# Tb927.4.3060 hypothetical protein, conserved in Trypanosoma brucei [Tb927.4.3060:mRNA-p1]

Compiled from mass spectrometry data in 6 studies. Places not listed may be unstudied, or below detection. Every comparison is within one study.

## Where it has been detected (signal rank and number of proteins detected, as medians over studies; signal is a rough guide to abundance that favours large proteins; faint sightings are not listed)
cultured cells | no. 450 of 3700 (4 studies, 360 to 480)
bloodstream form | no. 820 of 3900 (1 study)

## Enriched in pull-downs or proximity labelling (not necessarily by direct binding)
anti-GFP pull-downs from procyclic-form Trypanosoma brucei brucei cells; eYFP-MVP1 pull-down vs untagged parental control, Triton X-100 low salt: 2.1-fold (n=3)